# PI 38:6

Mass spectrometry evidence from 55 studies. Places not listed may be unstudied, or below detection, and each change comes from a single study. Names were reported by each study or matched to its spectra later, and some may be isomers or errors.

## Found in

blood plasma (Homo sapiens): 7 studies
blood plasma (Mus musculus): 5 studies
kidney (Mus musculus): 4 studies
liver (Mus musculus): 4 studies
heart (Mus musculus): 4 studies
brain (Mus musculus): 3 studies
skeletal muscle (Mus musculus): 3 studies
sciatic nerve (Mus musculus): 3 studies
cerebral cortex (Mus musculus): 3 studies
blood serum (Mus musculus): 3 studies
blood serum (Homo sapiens): 2 studies
small intestine (Mus musculus): 2 studies
testis (Mus musculus): 2 studies
eggs (Aedes albopictus): 1 study
HEK293 cells (Homo sapiens): 1 study
MDA-MB-468 cells (Homo sapiens): 1 study
Huh7 cells (Homo sapiens): 1 study
GSC 8-11 cells (Homo sapiens): 1 study
BT-549 cells (Homo sapiens): 1 study
BE(1)N cells (Homo sapiens): 1 study
BE(2) cells (Homo sapiens): 1 study
CHLA-122 cells (Homo sapiens): 1 study
CHLA-136 cells (Homo sapiens): 1 study
CHLA-15 cells (Homo sapiens): 1 study
CHLA-20 cells (Homo sapiens): 1 study
COG-N-144 cells (Homo sapiens): 1 study
COG-N-145 cells (Homo sapiens): 1 study
hepatocytes (Homo sapiens): 1 study
umbilical cord blood plasma (Homo sapiens): 1 study
cord blood plasma (Homo sapiens): 1 study
HCT116 spheroids (Homo sapiens): 1 study
HT-29 spheroids (Homo sapiens): 1 study
A549-ACE2 cells (Homo sapiens): 1 study
HT-1080 cells (Homo sapiens): 1 study
C2C12 cells (Mus musculus): 1 study
adrenal gland (Mus musculus): 1 study
brown adipose tissue (Mus musculus): 1 study
ear skin (Mus musculus): 1 study
eye (Mus musculus): 1 study
feces (Mus musculus): 1 study
white adipose tissue (Mus musculus): 1 study
retina (Mus musculus): 1 study
dorsal root ganglion (Mus musculus): 1 study
epididymal adipose tissue (Mus musculus): 1 study
colon (Mus musculus): 1 study
lung (Mus musculus): 1 study
pancreas (Mus musculus): 1 study
spleen (Mus musculus): 1 study
stomach (Mus musculus): 1 study
entorhinal cortex (Mus musculus): 1 study
primary visual cortex (Mus musculus): 1 study
cortical neurons (Mus musculus): 1 study
cerebellum (Mus musculus): 1 study
hippocampus (Mus musculus): 1 study
hypothalamus (Mus musculus): 1 study
medulla (Mus musculus): 1 study
midbrain (Mus musculus): 1 study
olfactory bulb (Mus musculus): 1 study
pons (Mus musculus): 1 study
thalamus (Mus musculus): 1 study
basal ganglia (Mus musculus): 1 study
CH12 cells (Mus musculus): 1 study
lung airways (Mus musculus): 1 study
spinal cord (Mus musculus): 1 study
Neuro2A cells (Mus musculus): 1 study
heart ventricle (Mus musculus): 1 study
embryonic cerebral cortex (Mus musculus): 1 study
embryonic brain hemisphere (Mus musculus): 1 study
distal colon (Rattus norvegicus): 1 study
colon (Rattus norvegicus): 1 study
intestinal neoplasm (Rattus norvegicus): 1 study
cultured cells (Trypanosoma brucei brucei): 1 study
optic tectum (Xenopus laevis): 1 study

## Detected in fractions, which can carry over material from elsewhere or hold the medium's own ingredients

corpus luteum, lipid droplets (Bos taurus): 1 study
RAW264.7 cells, mitochondria (Mus musculus): 1 study
RAW264.7 cells, plasma membrane (Mus musculus): 1 study
skeletal muscle, mitochondria (Mus musculus): 1 study
gastrocnemius muscle, mitochondria (Rattus norvegicus): 1 study
kidney cortex, mitochondria (Rattus norvegicus): 1 study

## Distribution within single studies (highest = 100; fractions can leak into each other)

Mus musculus: kidney 100, brain 61, testis 45, lung 36, down to white adipose tissue 5
Mus musculus: olfactory bulb 100, medulla 87, pons 80, midbrain 75, down to hippocampus 25

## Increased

isoproterenol-induced myocardial ischemia vs control — plasma of male Sprague-Dawley rats — 1.6-fold (n=6)
deoxycholic acid in drinking water vs plain water, both on chow diet — serum of adult male C57BL/6 mice — 1.8-fold (n=11)
Fads2 knockout vs wild type — brown adipose tissue of 8-10 week old male C57BL/6J mice — 3.9-fold (n=3)
eleostearic acid (25 µM, 8 h) vs vehicle, both with non-targeting siRNA — human BT-549 breast cancer cells — 2.2-fold (n=3)
eleostearic acid (25 µM, 8 h) vs vehicle, both with ACSL1 siRNA — human BT-549 breast cancer cells — 2.4-fold (n=3)
fish oil vs control — colon of rats — 3.7-fold (n=3)
fish oil vs no fish oil, without tumor — distal colon of rats — 2.7-fold (n=3)
fish oil vs no fish oil, with tumor — distal colon of rats — 2.6-fold (n=3)
cerulenin (IC50, 48 h) vs control — human HCT 116 colorectal cancer spheroids — 2.3-fold (n=5)
alkylglycerol diet vs standard chow, in dilated cardiomyopathy — ventricles of 26-week-old male mice — 1.6-fold (n=8)
Fads2 knockout vs wild type — liver of 8-10 week old male C57BL/6J mice — 3.1-fold (n=3)
high cholesterol/high fat diet vs normal diet, both wild type — thioglycollate-elicited peritoneal macrophages of male mice — 2-fold (n=9)
high cholesterol/high fat diet vs normal diet, both Ldlr knockout — thioglycollate-elicited peritoneal macrophages of male mice — 1.7-fold (n=9)

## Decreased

dnPI3K transgene (homozygous) vs non-transgenic, females — atria of approximately 20-week-old female FVB/N mice — 1.9-fold (n=10)
dnPI3K transgene (heterozygous) vs non-transgenic, females — atria of approximately 20-week-old female FVB/N mice — 1.7-fold (n=10)
dnPI3K transgene (homozygous) vs non-transgenic, males — atria of approximately 20-week-old male FVB/N mice — 2.2-fold (n=7)
dnPI3K transgene (heterozygous) vs non-transgenic, males — atria of approximately 20-week-old male FVB/N mice — 1.6-fold (n=10)
db/db diabetic vs db/m control — blood plasma of mice — 2-fold (n=5)
4°C vs room temperature exposure for 6 h, fasted — plasma of adult male C57BL/6 mice fasted for 6 h — 1.8-fold (n=20)
alkylglycerol diet vs standard chow, in non-transgenic mice — blood plasma of 26-week-old female mice — 1.6-fold (n=11)
alkylglycerol diet vs standard chow, in dilated cardiomyopathy — blood plasma of 26-week-old male mice — 1.6-fold (n=8)
streptozotocin-induced diabetes (16 weeks) vs non-diabetic vehicle — blood plasma of adult male FVB/NJ mice — 2-fold (n=6)
Sob-AM2 chow vs control chow in Cre-positive mice, 18 weeks after tamoxifen — serum of Plp1-iCKO-Myrf mice — 5.5-fold (n=8)
infarct region 7 days after ischemia/reperfusion vs sham control — left ventricle heart tissue of mice — 1.8-fold (n=6)
CHCHD10 S55L mutant vs wild type, both on control diet — heart of 75-day-old mice — 3.1-fold (n=8)
dilated cardiomyopathy vs non-transgenic, both on standard chow — ventricles of 26-week-old female mice — 1.9-fold (n=8)
dilated cardiomyopathy vs non-transgenic, both on standard chow — ventricles of 26-week-old male mice — 2.2-fold (n=7)
370 µM homocysteine for 24 h vs 100 µM methionine at 0 h — human MDA-MB-468 breast cancer cells — 1.5-fold (n=4)

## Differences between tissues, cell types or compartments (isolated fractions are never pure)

hippocampus vs cerebral cortex — brain regions of 92-week-old wild-type C57BL/6N mice — 1.8-fold lower (n=16)
olfactory bulb vs cerebral cortex — brain regions of 92-week-old wild-type C57BL/6N mice — 1.9-fold higher (n=15)
white adipose tissue vs liver — Mus musculus — 5-fold lower (n=3)